UNC13A Protein unc-13 homolog A in Homo sapiens [Q9UPW8]

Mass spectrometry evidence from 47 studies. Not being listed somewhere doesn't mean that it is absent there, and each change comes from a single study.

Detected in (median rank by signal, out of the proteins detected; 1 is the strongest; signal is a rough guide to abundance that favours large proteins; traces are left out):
• prefrontal cortex: #630 of 8500 (1 study)
• entorhinal cortex: #710 of 4800 (1 study)
• iPSC-derived cortical neurons: #770 of 4600 (1 study)
• perirhinal cortex: #900 of 4900 (1 study)
• white matter: #950 of 3600 (3 studies, 780 to 2200)
• hippocampal graft (Homo sapiens with Mus musculus): #1500 of 7600 (1 study)
• CA1 region of hippocampus: #1300 of 5300 (1 study)
• temporal cortex: #1600 of 4800 (2 studies, 1200 to 2000)
• cerebral cortex: #1800 of 5500 (4 studies, 1000 to 3500)
• premotor cortex: #1700 of 3700 (1 study)
• cortical organoids: #2400 of 6100 (1 study)
• hippocampus: #2000 of 4200 (3 studies, 1200 to 2300)
• dorsolateral prefrontal cortex: #1700 of 2800 (1 study)
• temporal lobe: #2000 of 3800 (1 study)
• cerebellum: #2000 of 3700 (5 studies, 620 to 2300)
• frontal cortex: #2100 of 3700 (3 studies, 720 to 3600)
• substantia nigra: #2500 of 5000 (2 studies, 1600 to 3400)
• induced neurons: #3300 of 7600 (3 studies, 2900 to 5500)
• D283 Med cells: #3700 of 9600 (1 study)
• Purkinje cells: #2200 of 3400 (1 study)
• parietal cortex: #2400 of 3700 (1 study)
• brain: #2900 of 5100 (3 studies, 2400 to 3600)
• occipital cortex: #2600 of 3800 (1 study)
• dentate gyrus: #3100 of 4900 (1 study)
• KCNR cells: #5000 of 8700 (1 study)
• iPSC-derived neurons: #4500 of 6900 (3 studies, 2200 to 4600)
• 293T cells (Homo sapiens with Severe acute respiratory syndrome coronavirus 2): #5000 of 7600 (1 study)
• 293T cells: #5200 of 7600 (1 study)
• MAST109 cells: #5600 of 8700 (1 study)
• Mast97 cells: #5600 of 8700 (1 study)
• SEM cells: #5500 of 8100 (1 study)
• medulloblastoma: #5500 of 8200 (1 study)
• medulloblastoma tumor: #5600 of 8300 (1 study)
• NCI-H660 cells: #6300 of 9500 (1 study)

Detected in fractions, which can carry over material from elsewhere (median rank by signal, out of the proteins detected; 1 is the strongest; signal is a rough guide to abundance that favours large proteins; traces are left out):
• brain, sarkosyl-insoluble fraction: #170 of 2500 (1 study)
• cerebral cortex, synaptoneurosomes: #460 of 5400 (1 study)
• angular gyrus, sarkosyl-insoluble fraction: #650 of 7500 (1 study)
• cerebral cortex, insoluble fraction: #300 of 1200 (1 study)
• cerebral cortex, sarkosyl-insoluble fraction: #400 of 1800 (1 study)
• angular gyrus, Sarkosyl-soluble fraction: #870 of 4000 (1 study)

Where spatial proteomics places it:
• endoplasmic reticulum: iNeurons

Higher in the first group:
• 10-week cortical organoids differentiated from human induced pluripotent stem cells vs human induced pluripotent stem cells (UCLiOO017-A-1 line); cortical organoids (IDMA medium) vs undifferentiated iPSCs: 8.1x (n=3)
• 10-week cortical organoids differentiated from human induced pluripotent stem cells vs human induced pluripotent stem cells (UCLiOO017-A-1 line); cortical organoids (BrainPhys medium) vs undifferentiated iPSCs: 9.4x (n=3)
• human hiPSC-derived Ngn2-induced neurons vs human hiPSCs; Ngn2-induced neurons (18 days) vs hiPSCs: 6.2x (n=2)
• H9 human embryonic stem cells differentiating into induced neurons by NGN2 induction; day 4 vs day 0 of neuronal differentiation: 1.3x (n=2)
• H9 human embryonic stem cells differentiating into induced neurons by NGN2 induction; day 6 vs day 0 of neuronal differentiation: 1.6x (n=2)
• H9 human embryonic stem cells differentiating into induced neurons by NGN2 induction; day 8 vs day 0 of neuronal differentiation: 2.3x (n=2)
• H9 human embryonic stem cells differentiating into induced neurons by NGN2 induction; day 10 vs day 0 of neuronal differentiation: 2.7x (n=2)
• H9 human embryonic stem cells differentiating into induced neurons by NGN2 induction; day 12 vs day 0 of neuronal differentiation: 2.9x (n=2)
• human iPSC-derived cells carrying doxycycline-inducible NGN2, cultured feeder-free; day 7 of neuronal induction vs undifferentiated iPSCs: 4.5x (n=3)
• human iPSC-derived cells carrying doxycycline-inducible NGN2, cultured feeder-free; day 14 of neuronal induction vs undifferentiated iPSCs: 4.7x (n=3)
• human KOLF2.1J iPSCs differentiated into neurons in culture; day 3 of neuronal differentiation vs undifferentiated iPSCs: 1.7x (n=5)
• human KOLF2.1J iPSCs differentiated into neurons in culture; day 10 of neuronal differentiation vs undifferentiated iPSCs: 2.6x (n=5)
• human KOLF2.1J iPSCs differentiated into neurons in culture; day 14 of neuronal differentiation vs undifferentiated iPSCs: 4x (n=5)
• human KOLF2.1J iPSCs differentiated into neurons in culture; day 21 of neuronal differentiation vs undifferentiated iPSCs: 6x (n=5)
• human KOLF2.1J iPSCs differentiated into neurons in culture; day 28 of neuronal differentiation vs undifferentiated iPSCs: 6.5x (n=5)

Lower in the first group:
• human NCI-H1944 lung adenocarcinoma cells; IFN-γ (48 h) vs no IFN-γ, both with PTP4A1 siRNA: 1.7x (n=3)